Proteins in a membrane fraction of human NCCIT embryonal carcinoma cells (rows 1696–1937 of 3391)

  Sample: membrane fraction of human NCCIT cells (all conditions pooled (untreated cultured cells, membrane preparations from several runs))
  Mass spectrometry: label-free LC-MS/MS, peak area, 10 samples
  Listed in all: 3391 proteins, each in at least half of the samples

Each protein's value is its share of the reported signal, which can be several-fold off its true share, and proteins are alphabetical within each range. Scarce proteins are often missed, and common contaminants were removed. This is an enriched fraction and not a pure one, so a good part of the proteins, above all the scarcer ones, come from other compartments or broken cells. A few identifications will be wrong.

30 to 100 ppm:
symbol	usual_location
AARS1	cytoplasm and nucleus
ABCB7	mitochondrion
ABCC1	cell membrane and basolateral cell membrane
ABCF2	
ABI1	cytoplasm and nucleus
ACADSB	mitochondrion
ACOT9	mitochondrion
ACTR1B	cytoplasm and cytoskeleton
ADPGK	secreted
AFDN	cell junction and adherens junction
AHCYL1	endoplasmic reticulum and cytoplasm
AKR1B1	cytoplasm
AKR7A2	mitochondrion and Golgi
ALDH9A1	cytoplasm and cytosol
ANXA11	cytoplasm and melanosome
ANXA7	
AP1G1	Golgi and cytoplasmic vesicle
ARF6	cytoplasm and cytosol
ARGLU1	nucleus and chromosome
ARPC5L	cytoplasm and cytoskeleton
ASS1	cytoplasm and cytosol
ATP6AP2	endoplasmic reticulum and lysosome
ATRAID	nucleus and cell membrane
AUP1	endoplasmic reticulum and lipid droplet
B3GAT3	Golgi
BCCIP	nucleus and cytoplasm
BCLAF1	cytoplasm and nucleus
BTF3	cytoplasm and nucleus
CALD1	cytoplasm and cytoskeleton
CARS1	cytoplasm
CCDC51	mitochondrion
CD151	cell membrane
CD276	membrane
CD2AP	cytoplasm and cytoskeleton
CD59	cell membrane and secreted
CHORDC1	
CLASP1	cytoplasm and cytoskeleton
CLCC1	endoplasmic reticulum
CLTA	cytoplasmic vesicle membrane and membrane
CNOT1	cytoplasm and p-body
CNPY3	endoplasmic reticulum
COA6	mitochondrion
COMT	cytoplasm and cell membrane
COPB2	cytoplasm and cytosol
COPE	cytoplasm and Golgi
COPG2	cytoplasm and cytosol
COX17	mitochondrion and cytoplasm
CPOX	mitochondrion
CTPS1	cytoplasm and cytosol
CUL3	nucleus and Golgi
CUL4B	cytoplasm and nucleus
CYP20A1	membrane
DAD1	endoplasmic reticulum
DCUN1D5	nucleus and cytoplasm
DDX23	nucleus and chromosome
DNAJA2	membrane
DOCK7	cell projection and axon
DTYMK	
EARS2	mitochondrion
EIF2B3	cytoplasm and cytosol
EIF2B5	cytoplasm and cytosol
EIF3G	cytoplasm and nucleus
EIF3J	cytoplasm
EIF5	cytoplasm
ELOB	nucleus
EMC4	endoplasmic reticulum
ERMP1	endoplasmic reticulum
FADS1	endoplasmic reticulum and mitochondrion
FADS2	endoplasmic reticulum
FAHD2B	mitochondrion
FAM98A	
FANCI	nucleus and cytoplasm
FASTKD5	mitochondrion
FDFT1	endoplasmic reticulum
FDXR	mitochondrion
FERMT2	cytoplasm and cell cortex
FIS1	mitochondrion and peroxisome
FLAD1	mitochondrion and cytoplasm
G6PD	cytoplasm and cytosol
GAR1	nucleus and nucleolus
GBA1	lysosome
GIPC1	cytoplasm and membrane
GLRX5	mitochondrion
GM2A	lysosome
GNL3L	nucleus and nucleolus
GOSR1	Golgi
GPX4	mitochondrion and cytoplasm
GRN	secreted and lysosome
GSPT1	
GUSB	lysosome
HACL1	peroxisome
HARS2	mitochondrion
HAX1	mitochondrion and endoplasmic reticulum
HEXA	lysosome
HIBADH	mitochondrion
HLA-A	cell membrane and endoplasmic reticulum
HLA-E	cell membrane and Golgi
HLA-H	cell membrane
HLTF	cytoplasm and nucleus
ICMT	endoplasmic reticulum
IGF1R	cell membrane
IMP3	nucleus and nucleolus
INTS3	nucleus and cytoplasm
JPT2	cytoplasm and nucleus
KIF2A	cytoplasm and cytoskeleton
KIT	cell membrane and cytoplasm
KRR1	nucleus and nucleolus
LACTB	mitochondrion
LAMC1	secreted and extracellular space
LARP1	cytoplasm and cytoplasmic granule
LCLAT1	endoplasmic reticulum
LEMD2	nucleus and cytoplasm
LIG3	mitochondrion and nucleus
LRRC40	
LRWD1	nucleus and chromosome
LSG1	cytoplasm and endoplasmic reticulum
LUC7L3	nucleus
MAGT1	cell membrane and endoplasmic reticulum
MAP2K1	cytoplasm and cytoskeleton
MAVS	mitochondrion and peroxisome
MIPEP	mitochondrion
MPST	cytoplasm and mitochondrion
MPZL1	membrane
MRPL16	mitochondrion
MRPL18	mitochondrion
MRPL2	mitochondrion
MRPL20	mitochondrion
MRPL22	mitochondrion
MRPL23	mitochondrion
MRPL27	mitochondrion
MRPL33	mitochondrion
MRPS15	mitochondrion
MRPS18A	mitochondrion
MTA1	nucleus and cytoplasm
MTA2	nucleus
MTA3	nucleus and cytoplasm
MTCH1	mitochondrion
MTPAP	cytoplasm and mitochondrion
NCAPD2	nucleus and cytoplasm
NOP16	nucleus and nucleolus
NPLOC4	cytoplasm and cytosol
NPM3	nucleus and nucleolus
NSUN2	nucleus and nucleolus
NTPCR	
NXF1	nucleus and nucleoplasm
ODR4	membrane
ORMDL1	endoplasmic reticulum
OXSR1	cytoplasm
PALS2	membrane
PBDC1	
PDCD10	cytoplasm and Golgi
PDCD6	endoplasmic reticulum and cytoplasmic vesicle
PHF6	nucleus and nucleolus
PI4K2A	Golgi and membrane raft
PIGS	endoplasmic reticulum
PIP4P1	late endosome membrane and lysosome
PLCB3	cytoplasm and membrane
PLD3	endoplasmic reticulum and lysosome
PLIN3	lipid droplet and endosome membrane
PNO1	nucleus and nucleolus
PPA1	cytoplasm
PPIC	cytoplasm
PPIL1	nucleus
PPM1H	nucleus and cytoplasm
PRRC2C	cytoplasm and stress granule
PSMD4	
PTGES2	Golgi and cytoplasm
PTP4A1	cell membrane and early endosome
PTP4A2	cell membrane and early endosome
PTPRZ1	cell membrane and secreted
PTTG1IP	membrane and cytoplasm
PUM1	cytoplasm and p-body
PVR	cell membrane and secreted
QSOX2	membrane and secreted
RABAC1	cell membrane and cytoplasm
RACGAP1	nucleus and cytoplasm
RBM15	nucleus and nucleoplasm
RBM4	nucleus and nucleolus
REEP6	endoplasmic reticulum and cytoplasmic vesicle
RHOT1	mitochondrion
RPF2	nucleus and nucleolus
RPRD1A	nucleus
SAR1B	endoplasmic reticulum and Golgi
SCAMP4	membrane
SCYL2	cytoplasmic vesicle and clathrin-coated vesicle
SDCBP	cell junction and focal adhesion
SDF2L1	endoplasmic reticulum
SEC13	cytoplasmic vesicle and copii-coated vesicle membrane
SEPHS1	cell membrane and nucleus
SH3GLB1	cytoplasm and Golgi
SKP1	
SLC35F6	mitochondrion and lysosome
SMARCB1	nucleus
SMARCE1	nucleus
SMIM12	membrane
SMPD4	endoplasmic reticulum and Golgi
SNRPA	nucleus
SNW1	nucleus
SNX1	endosome membrane and Golgi
SPPL2A	late endosome membrane and lysosome
SRRM1	nucleus
SRSF1	cytoplasm and nucleus
STAG2	nucleus and chromosome
STX5	endoplasmic reticulum and Golgi
STXBP2	
SUCLG2	mitochondrion
SUPV3L1	nucleus and mitochondrion
TBCD	cell junction and tight junction
TBL2	
TEX10	nucleus and nucleoplasm
THEM4	cell membrane and cell projection
THOC2	nucleus and cytoplasm
TJP1	cell membrane and cell junction
TMEM11	mitochondrion
TMEM41A	membrane
TMOD3	cytoplasm and cytoskeleton
TNIK	nucleus and cytoplasm
TNPO3	nucleus and cytoplasm
TOMM34	cytoplasm and mitochondrion
TRAPPC3	Golgi and endoplasmic reticulum
TSN	cytoplasm and nucleus
TSR1	nucleus and nucleolus
TUBG1	cytoplasm and cytoskeleton
TWF2	cytoplasm and cytoskeleton
UCHL1	cytoplasm and endoplasmic reticulum
UFSP2	endoplasmic reticulum and cytoplasm
UGGT2	endoplasmic reticulum
UMPS	
UQCC2	mitochondrion
USP14	cytoplasm and cell membrane
UTP14A	nucleus and nucleolus
UTP15	nucleus and nucleolus
UTP4	nucleus and nucleolus
UXS1	Golgi
VASP	cytoplasm and cytoskeleton
VKORC1L1	endoplasmic reticulum
VMP1	endoplasmic reticulum and cell membrane
WBP11	nucleus and cytoplasm
WDHD1	nucleus and nucleoplasm
WDR75	nucleus and nucleolus
ZC3H15	cytoplasm and nucleus
ZNF326	nucleus